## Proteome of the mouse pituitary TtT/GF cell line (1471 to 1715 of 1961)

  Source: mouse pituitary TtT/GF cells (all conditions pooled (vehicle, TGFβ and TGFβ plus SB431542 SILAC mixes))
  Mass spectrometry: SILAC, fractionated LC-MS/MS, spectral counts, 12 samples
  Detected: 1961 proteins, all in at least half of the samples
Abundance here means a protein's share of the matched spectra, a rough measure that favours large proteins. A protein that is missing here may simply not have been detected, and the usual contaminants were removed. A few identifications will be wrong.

  Aminopeptidase B (Rnpep) [Q8VCT3]: 92 ppm
  ADP-ribosylation factor 5 (Arf5) [P84084]: 92 ppm
  Mitochondrial-processing peptidase subunit beta (Pmpcb) [Q9CXT8]: 92 ppm
  Charged multivesicular body protein 4b (Chmp4b) [Q9D8B3]: 92 ppm
  2-hydroxyacyl-CoA lyase 2 (Ilvbl) [Q8BU33]: 92 ppm
  Methylcrotonoyl-CoA carboxylase subunit alpha, mitochondrial (Mccc1) [Q99MR8]: 91 ppm
  ADP-ribosylhydrolase ARH1 (Adprh) [P54923]: 91 ppm
  Eukaryotic translation initiation factor 1A (Eif1a) [Q60872]: 91 ppm
  ATP-binding cassette sub-family D member 3 (Abcd3) [P55096]: 90 ppm
  Ribose-phosphate pyrophosphokinase 2 (Prps2) [Q9CS42]: 90 ppm
  1-acyl-sn-glycerol-3-phosphate acyltransferase gamma (Agpat3) [Q9D517]: 90 ppm
  Ras-related protein Rab-9A (Rab9a) [Q9R0M6]: 90 ppm
  Charged multivesicular body protein 2b (Chmp2b) [Q8BJF9]: 90 ppm
  Abl interactor 1 (Abi1) [Q8CBW3]: 89 ppm
  Holocytochrome c-type synthase (Hccs) [P53702]: 89 ppm
  Peptidyl-prolyl cis-trans isomerase NIMA-interacting 1 (Pin1) [Q9QUR7]: 89 ppm
  Nck-associated protein 1 (Nckap1) [P28660]: 89 ppm
  V-type proton ATPase subunit a (Tcirg1) [Q9JL12]: 89 ppm
  Nuclear pore complex protein Nup98-Nup96 (Nup98) [Q6PFD9]: 89 ppm
  ATP-dependent zinc metalloprotease YME1L1 (Yme1l1) [O88967]: 88 ppm
  ATP-dependent RNA helicase DDX18 (Ddx18) [Q8K363]: 88 ppm
  Acidic leucine-rich nuclear phosphoprotein 32 family member A (Anp32a) [O35381]: 88 ppm
  ADP-ribosylation factor-like protein 3 (Arl3) [Q9WUL7]: 88 ppm
  Ankyrin-3 (Ank3) [G5E8K5]: 88 ppm
  Ribosome biogenesis regulatory protein homolog (Rrs1) [Q9CYH6]: 88 ppm
  AH receptor-interacting protein (Aip) [O08915]: 87 ppm
  Aldehyde dehydrogenase, dimeric NADP-preferring (Aldh3a1) [P47739]: 87 ppm
  DNA mismatch repair protein Msh6 (Msh6) [P54276]: 87 ppm
  ADP-ribosylation factor GTPase-activating protein 1 (Arfgap1) [Q9EPJ9]: 87 ppm
  N-alpha-acetyltransferase 25, NatB auxiliary subunit (Naa25) [Q8BWZ3]: 87 ppm
  Adenylate kinase 4, mitochondrial (Ak4) [Q9WUR9]: 87 ppm
  Mitochondrial import inner membrane translocase subunit TIM44 (Timm44) [O35857]: 87 ppm
  Splicing factor 45 (Rbm17) [Q8JZX4]: 86 ppm
  Nucleobindin-2 (Nucb2) [P81117]: 86 ppm
  Tubulin-specific chaperone D (Tbcd) [Q8BYA0]: 86 ppm
  V-type proton ATPase subunit C 1 (Atp6v1c1) [Q9Z1G3]: 86 ppm
  Aldehyde dehydrogenase family 3 member A2 (Aldh3a2) [P47740]: 86 ppm
  Protein RRP5 homolog (Pdcd11) [Q6NS46]: 86 ppm
  Synaptopodin (Synpo) [Q8CC35]: 86 ppm
  Serine/threonine-protein phosphatase 2A 56 kDa regulatory subunit (Ppp2r5d) [Q7TNL5]: 85 ppm
  Polyadenylate-binding protein (Pabpc4) [Q99LF8]: 85 ppm
  Small ribosomal subunit protein mS29 (Dap3) [Q9ER88]: 85 ppm
  Flotillin-2 (Flot2) [Q60634]: 85 ppm
  Glyoxalase domain-containing protein 4 (Glod4) [Q9CPV4]: 85 ppm
  Splicing factor 3B subunit 6 (Sf3b6) [P59708]: 85 ppm
  Importin subunit alpha-4 (Kpna3) [O35344]: 84 ppm
  Sorting nexin-5 (Snx5) [Q9D8U8]: 84 ppm
  General transcription factor II-I (Gtf2i) [Q9ESZ8]: 84 ppm
  Protein SCO2 homolog, mitochondrial (Sco2) [Q8VCL2]: 84 ppm
  V-type proton ATPase 116 kDa subunit a 1 (Atp6v0a1) [Q9Z1G4]: 84 ppm
  Very-long-chain enoyl-CoA reductase (Tecr) [Q9CY27]: 84 ppm
  Ribosome production factor 2 homolog (Rpf2) [Q9JJ80]: 84 ppm
  NADH dehydrogenase [ubiquinone] 1 alpha subcomplex subunit 12 (Ndufa12) [Q7TMF3]: 84 ppm
  Thioredoxin-dependent peroxide reductase, mitochondrial (Prdx3) [P20108]: 84 ppm
  Xaa-Pro dipeptidase (Pepd) [Q11136]: 84 ppm
  NGFI-A-binding protein 2 (Nab2) [Q61127]: 84 ppm
  Methyl-CpG-binding domain protein 3 (Mbd3) [Q9Z2D8]: 83 ppm
  Syndecan-1 (Sdc1) [P18828]: 83 ppm
  Deubiquitinating protein VCPIP1 (Vcpip1) [Q8CDG3]: 83 ppm
  Secretory carrier-associated membrane protein 2 (Scamp2) [Q9ERN0]: 83 ppm
  PDZ and LIM domain protein 4 (Pdlim4) [P70271]: 83 ppm
  Vacuolar protein sorting-associated protein VTA1 homolog (Vta1) [Q9CR26]: 83 ppm
  Glutathione reductase, mitochondrial (Gsr) [P47791]: 83 ppm
  Synaptophysin-like protein 1 (Sypl1) [O09117]: 83 ppm
  GDP-L-fucose synthase (Gfus) [P23591]: 83 ppm
  Jupiter microtubule associated homolog 1 (Jpt1) [P97825]: 83 ppm
  E3 ubiquitin-protein ligase UBR4 (Ubr4) [A2AN08]: 82 ppm
  Serine/threonine-protein phosphatase 4 catalytic subunit (Ppp4c) [P97470]: 82 ppm
  Clustered mitochondria protein homolog (Cluh) [Q5SW19]: 82 ppm
  Alanine aminotransferase 2 (Gpt2) [Q8BGT5]: 82 ppm
  Leukocyte elastase inhibitor (Serpinb9) [O08797]: 82 ppm
  Dehydrogenase/reductase SDR family member 7B (Dhrs7b) [Q99J47]: 81 ppm
  FAST kinase domain-containing protein 4 (Tbrg4) [Q91YM4]: 81 ppm
  Bifunctional phosphoribosylaminoimidazole carboxylase/phosphoribosylaminoimidazole succinocarboxamide synthetase (Paics) [Q9DCL9]: 81 ppm
  Density-regulated protein (Denr) [Q9CQJ6]: 81 ppm
  Proteasome activator complex subunit 2 (Psme2) [P97372]: 81 ppm
  Complex I assembly factor ACAD9, mitochondrial (Acad9) [Q8JZN5]: 81 ppm
  Small ribosomal subunit protein uS10m (Mrps10) [Q80ZK0]: 81 ppm
  Serine/arginine-rich splicing factor 7 (Srsf7) [Q8BL97]: 81 ppm
  Interferon-induced transmembrane protein 2 (Ifitm2) [Q99J93]: 81 ppm
  Ribose-phosphate pyrophosphokinase 1 (Prps1) [Q9D7G0]: 81 ppm
  Peptidyl-prolyl cis-trans isomerase FKBP11 (Fkbp11) [Q9D1M7]: 81 ppm
  BRO1 domain-containing protein BROX (Brox) [Q8K2Q7]: 81 ppm
  Proteolipid protein 2 (Plp2) [Q9R1Q7]: 81 ppm
  D-glutamate cyclase, mitochondrial (Dglucy) [Q8BH86]: 80 ppm
  Solute carrier family 2, facilitated glucose transporter member 1 (Slc2a1) [P17809]: 80 ppm
  Pumilio homolog 3 (Pum3) [Q8BKS9]: 80 ppm
  Microtubule-associated protein 6 (Map6) [Q7TSJ2]: 80 ppm
  Prothymosin alpha (Ptma) [P26350]: 80 ppm
  Sorbitol dehydrogenase (Sord) [Q64442]: 80 ppm
  Protein LSM14 homolog A (Lsm14a) [Q8K2F8]: 79 ppm
  Alpha-1-syntrophin (Snta1) [Q61234]: 79 ppm
  Transcription elongation factor SPT5 (Supt5h) [O55201]: 79 ppm
  Multidrug resistance-associated protein 1 (Abcc1) [O35379]: 79 ppm
  Equilibrative nucleoside transporter 1 (Slc29a1) [Q9JIM1]: 79 ppm
  Peptidyl-prolyl cis-trans isomerase FKBP8 (Fkbp8) [O35465]: 78 ppm
  Ankyrin repeat and KH domain containing 1 (Ankhd1) [E9PUR0]: 78 ppm
  Ras-related protein Rab-8B (Rab8b) [P61028]: 78 ppm
  ADP-ribose pyrophosphatase, mitochondrial (Nudt9) [Q8BVU5]: 78 ppm
  U3 small nucleolar RNA-associated protein NOL7 (Nol7) [Q9D7Z3]: 77 ppm
  Cyclin-dependent kinase 4 (Cdk4) [P30285]: 77 ppm
  RNA-binding protein Musashi homolog 2 (Msi2) [Q920Q6]: 77 ppm
  U4/U6.U5 tri-snRNP-associated protein 1 (Sart1) [Q9Z315]: 77 ppm
  V-type proton ATPase subunit H (Atp6v1h) [Q8BVE3]: 77 ppm
  NADH dehydrogenase [ubiquinone] flavoprotein 2, mitochondrial (Ndufv2) [Q9D6J6]: 77 ppm
  Zinc finger protein ubi-d4 (Dpf2) [Q61103]: 77 ppm
  Pyrroline-5-carboxylate reductase 3 (Pycr3) [Q9DCC4]: 76 ppm
  Disabled homolog 2 (Dab2) [P98078]: 76 ppm
  Ubiquitin carboxyl-terminal hydrolase 39 (Usp39) [Q3TIX9]: 76 ppm
  Probable rRNA-processing protein EBP2 (Ebna1bp2) [Q9D903]: 76 ppm
  Cullin-3 (Cul3) [Q9JLV5]: 76 ppm
  1,4-alpha-glucan-branching enzyme (Gbe1) [Q9D6Y9]: 76 ppm
  Ran-binding protein 3 (Ranbp3) [Q9CT10]: 75 ppm
  Omega-amidase NIT2 (Nit2) [Q9JHW2]: 75 ppm
  IgE-binding protein (Iap) [P03975]: 75 ppm
  Pyridoxal kinase (Pdxk) [Q8K183]: 75 ppm
  Myosin-10 (Myh10) [Q61879]: 75 ppm
  CCR4-NOT transcription complex subunit 1 (Cnot1) [Q6ZQ08]: 74 ppm
  Calcium uniporter protein, mitochondrial (Mcu) [Q3UMR5]: 74 ppm
  DNA-directed RNA polymerase II subunit RPB1 (Polr2a) [P08775]: 74 ppm
  Syntaxin-7 (Stx7) [O70439]: 74 ppm
  Pre-mRNA-processing factor 6 (Prpf6) [Q91YR7]: 74 ppm
  Disintegrin and metalloproteinase domain-containing protein 9 (Adam9) [Q61072]: 74 ppm
  Ubiquitin-fold modifier 1 (Ufm1) [P61961]: 74 ppm
  Transcription and mRNA export factor ENY2 (Eny2) [Q9JIX0]: 74 ppm
  Mitochondrial import inner membrane translocase subunit Tim23 (Timm23) [Q9WTQ8]: 74 ppm
  DNA ligase 1 (Lig1) [P37913]: 74 ppm
  Periostin (Postn) [Q62009]: 73 ppm
  Proliferation marker protein Ki-67 (Mki67) [E9PVX6]: 73 ppm
  CD166 antigen (Alcam) [Q61490]: 73 ppm
  NAD(P)H dehydrogenase [quinone] 1 (Nqo1) [Q64669]: 73 ppm
  Structural maintenance of chromosomes protein 2 (Smc2) [Q8CG48]: 73 ppm
  2,4-dienoyl-CoA reductase [(3E)-enoyl-CoA-producing], mitochondrial (Decr1) [Q9CQ62]: 73 ppm
  Mannose-1-phosphate guanylyltransferase catalytic subunit beta (Gmppb) [Q8BTZ7]: 73 ppm
  Protein scribble homolog (Scrib) [Q80U72]: 72 ppm
  Coatomer subunit gamma-2 (Copg2) [Q9QXK3]: 72 ppm
  WD repeat and FYVE domain-containing protein 1 (Wdfy1) [E9Q4P1]: 72 ppm
  Replication factor C subunit 3 (Rfc3) [Q8R323]: 72 ppm
  5-hydroxymethyl-dUMP N-hydrolase (Dnph1) [Q80VJ3]: 72 ppm
  Tetratricopeptide repeat protein 1 (Ttc1) [Q91Z38]: 72 ppm
  Pericentriolar material 1 protein (Pcm1) [Q9R0L6]: 72 ppm
  Alpha-ketoglutarate dehydrogenase component 4 (Kgd4) [Q9CQX8]: 72 ppm
  Metaxin-1 (Mtx1) [P47802]: 71 ppm
  Quinone oxidoreductase (Cryz) [P47199]: 71 ppm
  Lysosomal protective protein (Ctsa) [P16675]: 71 ppm
  Crk-like protein (Crkl) [P47941]: 71 ppm
  Mapk-regulated corepressor-interacting protein 1 (Mcrip1) [Q3UGS4]: 71 ppm
  Gem-associated protein 5 (Gemin5) [Q8BX17]: 71 ppm
  Endothelin-converting enzyme 1 (Ece1) [Q4PZA2]: 71 ppm
  SUN domain-containing protein 1 (Sun1) [Q9D666]: 71 ppm
  Cyclin-dependent kinase 4 inhibitor B (Cdkn2b) [P55271]: 70 ppm
  Serine/arginine-rich splicing factor 10 (Srsf10) [Q9R0U0]: 70 ppm
  CD109 antigen (Cd109) [Q8R422]: 70 ppm
  Pre-B-cell leukemia transcription factor-interacting protein 1 (Pbxip1) [Q3TVI8]: 70 ppm
  BOS complex subunit NCLN (Ncln) [Q8VCM8]: 70 ppm
  GTP-binding protein 4 (Gtpbp4) [Q99ME9]: 70 ppm
  BRI3-binding protein (Bri3bp) [Q8BXV2]: 70 ppm
  Rab3 GTPase-activating protein non-catalytic subunit (Rab3gap2) [Q8BMG7]: 70 ppm
  RAB11-binding protein RELCH (Relch) [Q148V7]: 69 ppm
  Dolichyl-phosphate beta-glucosyltransferase (Alg5) [Q9DB25]: 69 ppm
  Leucine-rich repeat flightless-interacting protein 2 (Lrrfip2) [Q91WK0]: 69 ppm
  Protein PML (Pml) [Q60953]: 68 ppm
  Small subunit processome component 20 homolog (Utp20) [Q5XG71]: 68 ppm
  Heme-binding protein 1 (Hebp1) [Q9R257]: 68 ppm
  Tubulin beta-3 chain (Tubb3) [Q9ERD7]: 68 ppm
  Motile sperm domain-containing protein 2 (Mospd2) [Q9CWP6]: 68 ppm
  Ras suppressor protein 1 (Rsu1) [Q01730]: 68 ppm
  Large neutral amino acids transporter small subunit 1 (Slc7a5) [Q9Z127]: 68 ppm
  Four and a half LIM domains protein 3 (Fhl3) [Q9R059]: 68 ppm
  Enoyl-CoA delta isomerase 2 (Eci2) [Q9WUR2]: 68 ppm
  Tubulin-specific chaperone A (Tbca) [P48428]: 68 ppm
  Ras-related protein Rab-4B (Rab4b) [Q91ZR1]: 68 ppm
  Synapsin-1 (Syn1) [O88935]: 68 ppm
  Collagen alpha-2(IV) chain (Col4a2) [P08122]: 67 ppm
  Oxysterol-binding protein 1 (Osbp) [Q3B7Z2]: 67 ppm
  Thyroid hormone receptor interactor 11 (Trip11) [B2RY51]: 67 ppm
  Fumarylacetoacetase (Fah) [P35505]: 67 ppm
  m7GpppX diphosphatase (Dcps) [Q9DAR7]: 67 ppm
  Complement C4-A (C4a) [A0AAQ4VMX2]: 67 ppm
  BolA-like protein 1 (Bola1) [Q9D8S9]: 66 ppm
  Signal peptidase complex catalytic subunit SEC11A (Sec11a) [Q9R0P6]: 66 ppm
  WD repeat-containing protein 82 (Wdr82) [Q8BFQ4]: 66 ppm
  NADH dehydrogenase [ubiquinone] 1 alpha subcomplex subunit 5 (Ndufa5) [Q9CPP6]: 66 ppm
  DNA topoisomerase 2-alpha (Top2a) [Q01320]: 66 ppm
  Arf-GAP with SH3 domain, ANK repeat and PH domain-containing protein 1 (Asap1) [Q9QWY8]: 66 ppm
  MOB kinase activator 1A (Mob1a) [Q921Y0]: 66 ppm
  Hippocalcin-like protein 1 (Hpcal1) [P62748]: 66 ppm
  Zinc finger CCCH domain-containing protein 14 (Zc3h14) [Q8BJ05]: 66 ppm
  Acyl-protein thioesterase 1 (Lypla1) [P97823]: 65 ppm
  Protein YIF1B (Yif1b) [Q9CX30]: 65 ppm
  Transcriptional regulator ATRX (Atrx) [Q61687]: 65 ppm
  Tensin-3 (Tns3) [Q5SSZ5]: 65 ppm
  Citramalyl-CoA lyase, mitochondrial (Clybl) [Q8R4N0]: 65 ppm
  Protein S100-A16 (S100a16) [Q9D708]: 65 ppm
  DnaJ homolog subfamily A member 3, mitochondrial (Dnaja3) [Q99M87]: 65 ppm
  Testis-expressed protein 264 homolog (Tex264) [E9Q137]: 64 ppm
  MICAL-like protein 2 (Micall2) [Q3TN34]: 64 ppm
  Switch-associated protein 70 (Swap70) [Q6A028]: 64 ppm
  E3 ubiquitin-protein ligase HUWE1 (Huwe1) [Q7TMY8]: 64 ppm
  Ribosomal protein eL22-like 1 (Rpl22l1) [Q9D7S7]: 64 ppm
  5'-3' exoribonuclease 2 (Xrn2) [Q9DBR1]: 64 ppm
  Protein HEXIM1 (Hexim1) [Q8R409]: 64 ppm
  Perilipin-4 (Plin4) [O88492]: 63 ppm
  Cytoplasmic dynein 1 light intermediate chain 2 (Dync1li2) [Q6PDL0]: 63 ppm
  PEST proteolytic signal-containing nuclear protein (Pcnp) [Q6P8I4]: 63 ppm
  Calcium-binding protein 39 (Cab39) [Q06138]: 63 ppm
  Fibronectin type III domain-containing protein 3B (Fndc3b) [Q6NWW9]: 63 ppm
  Exocyst complex component 8 (Exoc8) [Q6PGF7]: 63 ppm
  Tapasin (Tapbp) [Q9R233]: 63 ppm
  Hydroxymethylglutaryl-CoA synthase, cytoplasmic (Hmgcs1) [Q8JZK9]: 63 ppm
  Tropomyosin alpha-3 chain (Tpm3) [P21107]: 63 ppm
  Neutral amino acid transporter B(0) (Slc1a5) [P51912]: 63 ppm
  Protein O-glucosyltransferase 3 (Poglut3) [G5E897]: 63 ppm
  BAG family molecular chaperone regulator 2 (Bag2) [Q91YN9]: 63 ppm
  Peptidyl-prolyl cis-trans isomerase-like 1 (Ppil1) [Q9D0W5]: 62 ppm
  Cilia- and flagella-associated protein 36 (Cfap36) [Q8C6E0]: 62 ppm
  Elongation factor G, mitochondrial (Gfm1) [Q8K0D5]: 62 ppm
  Golgi phosphoprotein 3 (Golph3) [Q9CRA5]: 62 ppm
  Protein farnesyltransferase/geranylgeranyltransferase type-1 subunit alpha (Fnta) [Q61239]: 62 ppm
  Nicotinamide phosphoribosyltransferase (Nampt) [Q99KQ4]: 62 ppm
  Volume-regulated anion channel subunit LRRC8C (Lrrc8c) [Q8R502]: 62 ppm
  Protein sel-1 homolog 1 (Sel1l) [Q9Z2G6]: 62 ppm
  Cytoplasmic dynein 1 intermediate chain 2 (Dync1i2) [O88487]: 62 ppm
  Ras-related protein Rab-32 (Rab32) [Q9CZE3]: 62 ppm
  Small ribosomal subunit protein mS22 (Mrps22) [Q9CXW2]: 61 ppm
  Breakpoint cluster region protein (Bcr) [Q6PAJ1]: 61 ppm
  TP53-binding protein 1 (Tp53bp1) [P70399]: 61 ppm
  Nucleolar protein 14 (Nop14) [Q8R3N1]: 61 ppm
  Tubulin-folding cofactor B (Tbcb) [Q9D1E6]: 61 ppm
  V-type proton ATPase subunit S1 (Atp6ap1) [Q9R1Q9]: 61 ppm
  Alpha-centractin (Actr1a) [P61164]: 61 ppm
  Prolyl 3-hydroxylase 3 (P3h3) [Q8CG70]: 61 ppm
  COP9 signalosome complex subunit 1 (Gps1) [Q99LD4]: 61 ppm
  Calcium uptake protein 2, mitochondrial (Micu2) [Q8CD10]: 60 ppm
  ATP-dependent RNA helicase DDX50 (Ddx50) [Q99MJ9]: 60 ppm
  Protein enabled homolog (Enah) [Q03173]: 60 ppm
  Alpha-crystallin B chain (Cryab) [P23927]: 60 ppm
  Superkiller complex protein 3 (Skic3) [F8VPK0]: 60 ppm
  RNA-binding protein 8A (Rbm8a) [Q9CWZ3]: 59 ppm
  Microtubule-associated protein 2 (Map2) [P20357]: 59 ppm
  ATP-dependent clpX-like chaperone, mitochondrial (Clpx) [Q9JHS4]: 59 ppm
  Heat shock-related 70 kDa protein 2 (Hspa2) [P17156]: 59 ppm
  Transmembrane protein 119 (Tmem119) [Q8R138]: 58 ppm
  Myeloid-derived growth factor (Mydgf) [Q9CPT4]: 58 ppm
  Ubiquilin-1 (Ubqln1) [Q8R317]: 58 ppm